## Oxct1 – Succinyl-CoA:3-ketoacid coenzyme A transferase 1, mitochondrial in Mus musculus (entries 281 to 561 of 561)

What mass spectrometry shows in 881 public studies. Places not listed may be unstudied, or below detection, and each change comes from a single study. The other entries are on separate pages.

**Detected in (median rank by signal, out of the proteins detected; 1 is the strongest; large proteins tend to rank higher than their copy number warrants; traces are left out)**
- Hoxb8 progenitor cells — rank 1200 of 4800 (1 study)
- Th17 cells — rank 1100 of 4600 (2 studies, 540 to 1700)
- liver endothelial cells — rank 1100 of 4100 (1 study)
- blastocyst — rank 1100 of 4300 (4 studies, 920 to 1300)
- activated B cells — rank 1500 of 7800 (2 studies, 1300 to 1700)
- AML cells — rank 1300 of 5600 (1 study)
- gastruloids — rank 1200 of 5000 (1 study)
- blood basophils — rank 1100 of 3700 (1 study)
- prostate — rank 980 of 3100 (2 studies, 820 to 1200)
- γδT17 cells — rank 1400 of 6100 (1 study)
- activated CD4+ T cells — rank 1200 of 4600 (2 studies, 930 to 1500)
- oocytes and preimplantation embryos — rank 930 of 2600 (1 study)
- round spermatids — rank 1400 of 6100 (2 studies, 1400 to 1500)
- marginal zone B cells — rank 1300 of 4900 (1 study)
- splenic marginal zone B cells — rank 1300 of 4900 (1 study)
- Paneth cells — rank 1200 of 4600 (1 study)
- Renca cells — rank 570 of 920 (1 study)
- splenic CD4+ T cells — rank 770 of 1700 (1 study)
- liver-recruited macrophages — rank 1300 of 4600 (1 study)
- peritoneal exudate cells — rank 1300 of 4700 (1 study)
- AML12 cells — rank 1200 of 4100 (3 studies, 950 to 1300)
- liver sinusoidal endothelial cells — rank 1500 of 6500 (1 study)
- testis — rank 1400 of 5500 (8 studies, middle half 1300 to 1700)
- Paneth cells (Mus musculus with Salmonella enterica) — rank 1300 of 4600 (1 study)
- 2-cell embryo — rank 920 of 2200 (1 study)
- morula — rank 1300 of 4300 (2 studies, 1200 to 1300)
- pluripotent stem cells — rank 1600 of 7000 (1 study)
- forearm bone — rank 1600 of 6400 (1 study)
- femur — rank 1200 of 3700 (2 studies, 650 to 1700)
- full-grown oocytes — rank 1100 of 3200 (2 studies, 1000 to 1200)
- reprogrammed hepatocytes — rank 1200 of 3800 (1 study)
- monocytic MDSCs — rank 870 of 1900 (1 study)
- urine — rank 900 of 2000 (1 study)
- blood myeloid cells — rank 1700 of 6000 (1 study)
- lung neutrophils — rank 1400 of 4000 (2 studies, 790 to 1900)
- 1-cell embryo — rank 1100 of 2500 (1 study)
- rod photoreceptors — rank 700 of 1100 (1 study)
- pelvis — rank 1700 of 6100 (1 study)
- trachea — rank 780 of 1300 (1 study)
- oocytes — rank 1300 of 3600 (5 studies, 850 to 2500)
- colonic mucus — rank 860 of 1500 (1 study)
- reticulocytes — rank 970 of 1900 (1 study)
- hepatocellular carcinoma tumor — rank 740 of 1100 (1 study)
- hippocampal graft (Homo sapiens with Mus musculus) — rank 2000 of 7600 (1 study)
- mammary xenograft tumor (Homo sapiens with Mus musculus) — rank 2000 of 8100 (1 study)
- lens — rank 1300 of 3100 (2 studies, 1100 to 1400)
- calvaria — rank 1600 of 4600 (1 study)
- tail tendon — rank 1100 of 2300 (1 study)
- intestinal crypts — rank 1500 of 4100 (1 study)
- peritoneal macrophages — rank 2000 of 6800 (1 study)
- E0771 cells — rank 1900 of 6000 (1 study)
- fetal liver HSPCs — rank 1500 of 3800 (1 study)
- spermatogonia — rank 1900 of 5900 (2 studies, 810 to 3100)
- synovial fluid cells — rank 1400 of 3100 (1 study)
- embryo — rank 2000 of 5400 (2 studies, 1800 to 2100)
- embryonic stem cells — rank 1900 of 5000 (24 studies, middle half 1700 to 2400)
- primary myoblasts — rank 1900 of 5000 (2 studies, 1200 to 2600)
- pancreatic epithelial cells — rank 2000 of 5400 (1 study)
- colon (Mus musculus with Citrobacter rodentium) — rank 1900 of 4700 (1 study)
- retinal progenitor cells — rank 1900 of 4700 (1 study)
- mammary tumor cells — rank 1500 of 2700 (1 study)
- bone marrow neutrophils — rank 1800 of 4000 (3 studies, 1500 to 1900)
- mast cells — rank 2400 of 6600 (1 study)
- Hoxb8-derived neutrophils — rank 1900 of 3900 (1 study)
- nucleus pulposus — rank 2000 of 4300 (1 study)
- head — rank 2800 of 5800 (1 study)
- neural progenitor cells — rank 2700 of 4600 (2 studies, 1300 to 4100)
- liver — rank 3400 of 5900 (34 studies, middle half 2700 to 3700)
- CGR8 cells — rank 3900 of 6000 (1 study)

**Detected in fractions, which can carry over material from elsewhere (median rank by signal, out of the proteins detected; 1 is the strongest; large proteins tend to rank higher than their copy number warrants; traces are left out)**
- brain, synaptic vesicles — rank 21 of 3100 (1 study)
- cortical neuron soma, soma — rank 38 of 5800 (1 study)
- kidney tubular epithelial cells, mitochondria — rank 27 of 1400 (1 study)
- heart, decellularized extracellular matrix — rank 39 of 2600 (1 study)
- cerebellar neurons, axons — rank 30 of 1100 (1 study)
- prefrontal cortex, synaptic membranes — rank 53 of 3100 (1 study)
- cortical neuron neurites, neurites — rank 67 of 4500 (1 study)
- heart left ventricle, soluble fraction — rank 63 of 3800 (1 study)
- kidney, mitochondria — rank 36 of 1100 (2 studies, 13 to 60)
- hippocampus, FACS-sorted mossy fiber synaptosomes — rank 54 of 2400 (1 study)
- hippocampus, autophagic vesicles — rank 52 of 1800 (1 study)
- brain, mitochondria — rank 61 of 2400 (3 studies, 40 to 100)
- brown adipocytes, mitochondria — rank 87 of 3200 (1 study)
- cerebral cortex, synaptosomes — rank 150 of 6400 (2 studies, 63 to 230)
- cerebral cortex, synaptoneurosomes — rank 140 of 5500 (2 studies, 110 to 180)
- mesothelial cells, membranes — rank 150 of 6000 (1 study)
- gastrocnemius muscle, soluble fraction — rank 130 of 4300 (1 study)
- kidney, extracted fraction — rank 100 of 2300 (1 study)
- skeletal muscle, cytosol — rank 85 of 1500 (1 study)
- hepatic stellate cells, membranes — rank 140 of 3900 (1 study)
- cerebellum, synaptic membranes — rank 120 of 3000 (1 study)
- hippocampus, synaptic membranes — rank 120 of 2900 (1 study)
- cortical neurons, axons — rank 78 of 1100 (1 study)
- inferior colliculus, synaptosome-enriched P2 fraction — rank 160 of 4700 (1 study)
- striatum, synaptic mitochondria — rank 82 of 1000 (1 study)
- synaptosomes — rank 130 of 2300 (2 studies, 100 to 150)
- heart, mitochondria — rank 86 of 990 (14 studies, middle half 56 to 120)
- striatum synaptosomes, synaptosomes — rank 140 of 2500 (1 study)
- small intestinal epithelial cells, membranes — rank 230 of 6400 (1 study)
- heart, membranes — rank 180 of 3800 (2 studies, 110 to 250)
- brain, synaptoneurosomes — rank 200 of 4300 (1 study)
- retina photoreceptor segments, photoreceptor segments — rank 170 of 3000 (1 study)
- hippocampus, synaptosomes — rank 190 of 3900 (6 studies, 53 to 320)
- skeletal muscle, mitochondria — rank 81 of 680 (2 studies, 69 to 93)
- dental epithelium, cytoplasm — rank 92 of 790 (1 study)
- brain microvessels, microvascular fragments — rank 310 of 9100 (1 study)
- striatum, synaptic membranes — rank 170 of 2700 (2 studies, 74 to 270)
- cerebral cortex, synaptic membranes — rank 110 of 1100 (1 study)
- embryonic fibroblasts, membranes — rank 210 of 3700 (1 study)
- brain, synaptosomes — rank 150 of 1800 (1 study)
- kidney, nuclear extract — rank 300 of 7200 (1 study)
- hippocampus, P2 membrane fraction — rank 220 of 2900 (1 study)
- striatum, synaptosomes — rank 270 of 4300 (2 studies, 120 to 430)
- brown adipose tissue, mitochondria — rank 150 of 1100 (7 studies, 110 to 240)
- splenic dendritic cells, intracellular compartment — rank 180 of 1500 (1 study)
- brain, membranes — rank 280 of 3700 (4 studies, 63 to 360)
- C2C12 cells, cytoplasm — rank 390 of 6900 (1 study)
- forebrain, integral membranes — rank 210 of 1900 (1 study)
- gonadal white adipocytes, culture medium — rank 410 of 6900 (1 study)
- cortical cultures, culture medium — rank 250 of 2500 (1 study)
- skeletal muscle, soluble fraction — rank 290 of 3100 (1 study)
- bone marrow, membranes — rank 510 of 8500 (1 study)
- GT1-7 cells, mitochondria — rank 330 of 3400 (1 study)
- frontal cortex, synaptosomes — rank 310 of 3000 (1 study)
- embryonic fibroblasts, chromatin gradient fraction 5 — rank 140 of 570 (1 study)
- cortical cultures, culture medium (Mus musculus with Human alphaherpesvirus 1) — rank 300 of 2600 (1 study)
- triceps brachii muscle, soluble fraction — rank 160 of 720 (1 study)
- cancer-associated fibroblasts, culture medium — rank 360 of 3400 (1 study)
- brain, nucleus — rank 350 of 3100 (1 study)
- hippocampus, cytosol — rank 600 of 7800 (1 study)
- GT1-7 cells, light organelle pellet — rank 410 of 3500 (1 study)
- bone marrow-derived macrophages, culture medium — rank 250 of 1200 (1 study)
- dental epithelium, nucleus — rank 330 of 2000 (1 study)
- brain, myelin — rank 260 of 1100 (2 studies, 130 to 390)
- cerebral cortex, cytosol — rank 740 of 8200 (1 study)
- hippocampus, soluble fraction — rank 320 of 1500 (1 study)
- cortical neurons, membranes — rank 420 of 2100 (1 study)
- heart, integral membranes — rank 310 of 1100 (1 study)
- kidney, integral membranes — rank 400 of 1700 (1 study)
- retina outer nuclear layer, outer nuclear layer — rank 540 of 3200 (1 study)
- astrocytes, culture medium — rank 570 of 3400 (1 study)
- brain and spinal cord, myelin — rank 650 of 4400 (1 study)
- pancreas, soluble fraction — rank 680 of 4000 (1 study)
- brain endothelial cells, extracellular vesicles — rank 770 of 4900 (1 study)
- small intestinal epithelial cells, cytosol — rank 780 of 4900 (1 study)
- urinary bladder, integral membranes — rank 480 of 1800 (1 study)
- MC3T3-E1 cells, matrix vesicles — rank 460 of 1600 (1 study)
- lung, insoluble fraction — rank 530 of 2000 (1 study)
- spinal cord, insoluble fraction — rank 780 of 3800 (1 study)
- brain, extracellular vesicles — rank 600 of 2100 (1 study)
- retina, membranes — rank 850 of 4200 (1 study)
- MH-S cells, extracellular vesicles — rank 870 of 4300 (1 study)
- bone marrow-derived macrophages, phagosomes — rank 620 of 2100 (1 study)
- SCLC cells, extracellular vesicles — rank 660 of 2300 (1 study)
- primary myoblasts, cytoplasm — rank 870 of 3800 (1 study)
- hepatic stellate cells, cytosol — rank 840 of 3100 (1 study)
- lung, nuclear extract — rank 1600 of 7400 (1 study)
- bone marrow, cytoplasm — rank 1600 of 8000 (1 study)

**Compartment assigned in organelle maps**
- mitochondrion — cortical neurons, kidney, liver, tibialis anterior muscle, E14TG2a cells, RAW264.7 cells

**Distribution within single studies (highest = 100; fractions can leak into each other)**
- heart mitochondria 100, kidney mitochondria 92, brown adipose tissue mitochondria 17, liver mitochondria 7
- right ventricle 100, left ventricle 97, left atrium 31, right atrium 26
- podocytes 100, mesangial cells 79, glomerular endothelial cells 36
- kidney 100, lung 9, spleen 2, thymus 2
- muscle-tendon junction 100, skeletal muscle 64, tendon 48
- kidney 100, brain 39, liver 15
- heart 100, kidney 43, stomach 29, brain 17, down to liver 1
- dorsal spinal cord 100, dorsal root ganglion 51, paw skin 42, sciatic nerve 28
- fractions of 4T1 cells: motile vesicles 100, blebbisomes 46, 2800 g pellet 28, large extracellular vesicles 7, down to small extracellular vesicles 1

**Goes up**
- trametinib plus nintedanib (7 days) vs untreated, in secreted proteins in concentrated culture supernatant of mouse 9091 pancreatic cancer cells: 2.3-fold (n=3)
- anti-CD40 + IL-4 (40 h) vs naive, in B cells purified from lymph nodes of adult C57BL/6 mice: 1.8-fold (n=3)
- anti-IgM (40 h) vs naive, in B cells purified from lymph nodes of adult C57BL/6 mice: 2.4-fold (n=3)
- anti-IgM + anti-CD40 (40 h) vs naive, in B cells purified from lymph nodes of adult C57BL/6 mice: 2.2-fold (n=3)
- anti-IgM + anti-CD40 + IL-4 (40 h) vs naive, in B cells purified from lymph nodes of adult C57BL/6 mice: 2.3-fold (n=3)
- anti-IgM + IL-4 (40 h) vs naive, in B cells purified from lymph nodes of adult C57BL/6 mice: 2.6-fold (n=3)
- voluntary wheel running vs sedentary, male mice at ZT4, in biceps femoris muscle of young mice: 2.1-fold (n=3)
- voluntary wheel running vs sedentary, male mice at ZT16, in biceps femoris muscle of young mice: 2-fold (n=3)
- voluntary wheel running vs sedentary, female mice at ZT4, in biceps femoris muscle of young mice: 2.2-fold (n=3)
- voluntary wheel running vs sedentary, female mice at ZT16, in biceps femoris muscle of young mice: 2-fold (n=3)
- FOXO inhibitor vs none, both under mTOR inhibitor for 5 days, in single pre-implantation mouse embryos: 1.5-fold (n=4)
- 4 weeks vs 1 week of age, in brain of C57BL/6J mice: 1.6-fold (n=9)
- 12 weeks high-fat diet vs chow diet, in wild type, in brown adipose tissue of mice: 1.7-fold (n=4)
- Zbed6 knockout vs wild type, in C2C12 mouse myoblast cells: 1.7-fold
- CYLD-deficient vs wild-type, day 3 of reprogramming, in mouse embryonic fibroblasts and early iPSC colonies during reprogramming with Yamanaka factors: 1.8-fold (n=3)
- voluntary wheel running vs sedentary, male mice at ZT4, in gastrocnemius muscle of young mice: 1.9-fold (n=3)
- COX10 knockout vs wild type, in gastrocnemius muscle of adult male mice: 2.1-fold (n=3)
- Ssbp1 knockout vs control, in ultrapure mitochondria isolated from hearts of 17-week-old mice: 1.6-fold (n=5)
- Mterf4 knockout vs control, in Percoll-purified mitochondria from hearts of mice: 1.7-fold (n=4)
- hypoxia (10% O2) 48 h vs normoxia, in mouse HL-1 cardiomyocyte cells: 1.6-fold (n=3)
- 4 weeks vs 1 week of age, in kidney of C57BL/6J mice: 4.1-fold (n=10)
- CCl4 vs olive oil control, in liver of male C57BL/6 mice: 1.8-fold (n=3)
- hepatocyte Tsc1 knockout with RagA GTP vs wild type, in livers of adult female mice after 24 h fasting: 1.7-fold (n=4)
- advanced NASH (fibrotic) vs normal, in liver of mice: 1.6-fold (n=8)
- liver-specific Lonp1 knockout vs wild type, in liver of mice: 1.6-fold (n=3)
- hepatocyte-specific Atg7 knockout vs control, in cytoplasmic fraction of livers from 3-month-old C57BL/6 mice: 5.1-fold
- hepatocyte Atg7 knockout with p62 S351A vs control, in cytoplasmic fraction of livers from 3-month-old C57BL/6 mice: 7.6-fold
- fast food-mimicking diet vs low-fat diet, both at 22 °C for 16 weeks, in liver of adult male mice: 2.4-fold (n=6)
- fast food-mimicking diet vs low-fat diet, both at 22 °C for 24 weeks, in liver of adult male mice: 2-fold (n=6)
- bleomycin vs saline, in Vcan heterozygous mice, in lung tissue of mice: 3.3-fold (n=3)
- Ndufs4 knockout vs non-targeting control, in allograft tumors of mouse melanoma cells grown in C57BL/6 mice: 1.3-fold (n=4)
- P0 vs E17, in neocortex lysate of CD-1 mice: 1.6-fold (n=3)
- beta-cell Vps41 knockout vs floxed control, in pancreatic islets of female mice: 1.9-fold (n=3)
- ERK inhibitor (24 h) vs DMSO, in primary myoblasts isolated from mouse gastrocnemius muscle and expanded in culture: 1.6-fold (n=3)
- Mfn2 knockout vs control, at 8 weeks, in YFP-high sorted Purkinje neurons of mice: 2.7-fold (n=3)
- voluntary wheel running vs sedentary, female mice at ZT16, in quadriceps muscle of young mice: 1.6-fold (n=3)
- 4 weeks vs 1 week of age, in spleen of C57BL/6J mice: 1.6-fold (n=10)
- high-fat diet vs control diet, in subcutaneous white adipose tissue of adult male C57BL/6 mice: 1.8-fold (n=6)
- high-fat diet in low responders vs control diet, in subcutaneous white adipose tissue of adult male C57BL/6 mice: 1.9-fold (n=5)
- cold (5 °C) vs thermoneutral (30 °C), 3 weeks, in subcutaneous white adipose tissue of male C57BL/6J mice: 1.6-fold (n=5)
- human aromatase overexpression (AROM+) vs wild type, in testis of 11-month-old male mice: 2.3-fold (n=3)

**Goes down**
- low-quality vs standard-quality feeder layer, medium at 6 h, in conditioned medium of lethally irradiated mouse 3T3-J2 fibroblast feeder cells: 3.6-fold (n=3)
- Lactobacillus reuteri lysate vs untreated, day 8 of differentiation, in 3T3-L1 adipocytes differentiated in culture: 1.5-fold (n=4)
- angiotensin II infusion vs saline, in aorta segments of adult male Apoe-/- mice: 1.6-fold (n=48)
- high-fat diet vs regular chow diet, 6 months, in aorta of Ldlr-deficient mice: 2.3-fold (n=4)
- TLR9 ligand added vs none, in wild-type B cells stimulated with anti-IgM and anti-CD40, in splenic CD23+ B cells from mice, purified and stimulated in vitro: 1.5-fold (n=4)
- TLR9 ligand added vs none, in Rock1 knockout B cells stimulated with anti-IgM and anti-CD40, in splenic CD23+ B cells from mice, purified and stimulated in vitro: 1.5-fold (n=4)
- mTOR inhibitor (5 days) vs normal E4.5, in single pre-implantation mouse embryos: 2.1-fold (n=4)
- Compound 27 Elovl1 inhibitor (7 days) vs vehicle, in membrane fraction of bone marrow cells from INR leukemic mice co-cultured with bone marrow endothelial cells: 1.5-fold (n=3)
- aged vs postnatal day 25, in brain of mice: 3.5-fold (n=3)
- unstable plaque vs healthy plaque-free artery, in carotid artery and aortic vessel segments of ApoE-/- C57BL/6J mice on a high-fat diet after tandem stenosis surgery: 1.7-fold (n=8)
- wild-type C. rodentium-attached cells (6 dpi) vs uninfected, in EpCAM+ colonic epithelial cells sorted from distal colon of C57BL/6 mice: 1.7-fold (n=3)
- CRM12 C. rodentium-attached cells (6 dpi) vs uninfected, in EpCAM+ colonic epithelial cells sorted from distal colon of C57BL/6 mice: 1.5-fold (n=3)
- Usp30 knockout vs wild type, IL-2 maintained, in in vitro activated cytotoxic T lymphocytes from mouse, maintained in IL-2: 2.2-fold (n=4)
- Usp30 knockout vs wild type, both restimulated with anti-CD3 for 4.5 h, in in vitro activated cytotoxic T lymphocytes from mouse, maintained in IL-2: 2.1-fold (n=4)
- Usp30 knockout vs wild type, both restimulated with anti-CD3 for 4.5 h plus cycloheximide, in in vitro activated cytotoxic T lymphocytes from mouse, maintained in IL-2: 2.3-fold (n=4)
- day 3 vs day 0 of reprogramming, wild-type, in mouse embryonic fibroblasts and early iPSC colonies during reprogramming with Yamanaka factors: 2.7-fold (n=3)
- day 3 vs day 0 of reprogramming, CYLD-deficient, in mouse embryonic fibroblasts and early iPSC colonies during reprogramming with Yamanaka factors: 1.7-fold (n=3)
- 8 weeks high-fat diet vs 8 weeks regular chow, in epididymal visceral white adipose tissue of mice: 2-fold (n=5)
- 4 weeks high-fat diet then 4 weeks chow vs 8 weeks regular chow, in epididymal visceral white adipose tissue of mice: 2.6-fold (n=5)
- medium from Atg7 knockout adipocytes vs medium from wild type adipocytes, both on high-fat diet, in medium conditioned for 24 h by gonadal white adipose tissue adipocytes from high-fat-diet-fed mice: 2-fold (n=4)
- day 4 neutrophils vs day 0 progenitors, control cells, in neutrophils differentiated from mouse Hoxb8 cells for 4 days vs mouse Hoxb8 cell-derived progenitors, before differentiation: 1.5-fold (n=3)
- extracellular Kdo2-lipid A (1 ng/mL, 24 h) vs untreated, in immortalized bone-marrow-derived macrophages from mice: 1.7-fold (n=3)
- LPS (24 h) vs untreated, in immortalized mouse macrophages (wild type): 1.5-fold (n=3)
- wild-type Citrobacter rodentium infection vs uninfected, in intestinal epithelial cells isolated from the colon of mice: 1.6-fold (n=2)
- unilateral ureteral obstruction vs sham operation, in kidney of adult mice: 4.8-fold (n=5)
- liver-specific Uox knockout vs control, in kidney of mice with hepatocyte-specific Uox deletion and control mice: 1.5-fold (n=6)
- ethanol vs untreated, in wild-type cells, in mouse kidney medullary (KM) cells: 2.5-fold (n=3)
- ethanol vs untreated, in Bbs4 knockout cells, in mouse kidney medullary (KM) cells: 2.3-fold (n=3)
- high-fat diet and L-NAME vs standard chow diet, in left ventricle of adult mice: 1.5-fold (n=5)
- postnatal day 1 vs embryonic day 15.5, wild type, in whole lenses of postnatal day 1 C57BL/6J mice vs whole lenses of embryonic day 15.5 C57BL/6J mice: 1.4-fold (n=3)
- 4 weeks vs 1 week of age, in liver of C57BL/6J mice: 1.8-fold (n=10)
- lanifibranor (30 mg/kg, 21 days) vs vehicle, in liver of female Lal-/- (lysosomal acid lipase-deficient) mice: 1.8-fold (n=4)
- 32 °C vs 37 °C, both in 350 mOsm/l medium, in quiescent primary lung fibroblasts from mice, grown to confluence in culture: 1.3-fold (n=2)
- day 21 vs day 7 of osteogenic differentiation, in matrix vesicles isolated from extracellular matrix of MC3T3-E1 mouse osteoblast cultures: 2.3-fold (n=3)
- monocytic MDSC vs TAM, in purified monocytic myeloid-derived suppressor cells differentiated ex vivo from bone marrow of C57BL/6 mice vs ex vivo differentiated bone marrow-derived myeloid cells of C57BL/6 mice cultured in B16F0-MCSF conditioned medium: 2.2-fold (n=3)
- valinomycin vs vehicle, in mouse NIH-3T3 fibroblasts: 2.2-fold (n=3)
- Pkp2 conditional knockout vs control, in right ventricle of mice: 1.6-fold (n=5)

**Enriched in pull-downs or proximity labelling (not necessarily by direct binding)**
- Twinkle-APEX2 vs empty vector, in APEX2 proximity-labelling streptavidin pull-downs from mouse C2C12 myoblasts: quantified only in Twinkle-APEX2 (n=3)
- Twinkle-K320E-APEX2 vs empty vector, in APEX2 proximity-labelling streptavidin pull-downs from mouse C2C12 myoblasts: quantified only in K320E-APEX2 (n=3)
- SSBP1 antibody vs PABPC1 antibody, in antibody-guided proximity-labeling pull-downs from mouse RAW264.7 macrophage cells: 3.6-fold (n=3)

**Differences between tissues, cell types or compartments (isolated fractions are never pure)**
- MoVes vs small EVs, in extracellular vesicles from mouse 4T1 breast cancer cells: 98-fold higher (n=3)
- MoVes vs large EVs, in extracellular vesicles from mouse 4T1 breast cancer cells: 13-fold higher (n=3)
- MDVs vs parental mitochondria, PINK1 wild-type, in Mus musculus brain: 3.1-fold lower (n=3)
- MDVs vs parental mitochondria, PINK1 knockout, in Mus musculus brain: 2.3-fold lower (n=3)
- brain capillary fraction vs whole brain lysate, in Mus musculus: 2.4-fold lower (n=4)
- dorsal spinal cord vs dorsal root ganglia, in Mus musculus: 1.9-fold higher (n=6)
- heart vs brown adipose tissue, in Mus musculus mitochondria: 6.4-fold higher (n=5)
- heart vs skeletal muscle mitochondria, fed, in Mus musculus mitochondria: 1.8-fold higher (n=5)
- heart vs skeletal muscle, in Mus musculus: 1.9-fold higher (n=4)
- kidney vs liver, in Mus musculus mitochondria: 14-fold higher (n=5)
- kidney vs brain, in Mus musculus: 2.1-fold higher (n=2)
- kidney vs brain, in Mus musculus: 2.5-fold higher (n=2)
- kidney vs liver, ZT4, in Mus musculus nuclear extract: 91-fold higher (n=3)
- kidney vs liver, ZT7, in Mus musculus nuclear extract: 42-fold higher (n=3)
- kidney vs liver, ZT10, in Mus musculus nuclear extract: 79-fold higher (n=3)
- abscess vs cortex, 4 days post infection, in Mus musculus: 4.3-fold lower (n=3)
- left atrium vs left ventricle, in heart tissue of mice: 2.7-fold lower (n=3)
- liver vs heart, in Mus musculus mitochondria: 15-fold lower (n=5)
- liver vs kidney, in Mus musculus: 1.6-fold lower (n=4)
- liver vs brain, in Mus musculus: 2.7-fold lower (n=2)
- lung vs kidney, in Mus musculus: 12-fold lower (n=3)
- lung vs liver, ZT7, in Mus musculus nuclear extract: 9.5-fold higher (n=3)
- lung vs liver, ZT10, in Mus musculus nuclear extract: 4.8-fold higher (n=3)
- mesangial cells vs endothelial cells, in Mus musculus: 2.3-fold higher (n=5)
- nucleus vs whole cell input, in mouse neural stem cells: 1.6-fold lower (n=4)
- podocytes vs endothelial cells, in Mus musculus: 2.8-fold higher (n=5)
- outer nuclear layer vs photoreceptor segments, in control mice, in Mus musculus: 4.2-fold lower (n=6)
- right atrium vs right ventricle, in heart tissue of mice: 3.7-fold lower (n=3)
- TIS vs parental cell lysate, in Mus musculus T-cell blasts: 3.4-fold lower (n=3)
- exosomes vs parental cell lysate, in Mus musculus T-cell blasts: 6.5-fold lower (n=3)
- TIS vs parental cell lysate, in Mus musculus T-cell blasts: 4.6-fold lower (n=3)
- exosomes vs parental cell lysate, in Mus musculus T-cell blasts: 8.2-fold lower (n=3)
- tendon vs muscle-tendon junction, in soleus muscle of mice, dissected into parts: 2.4-fold lower (n=4)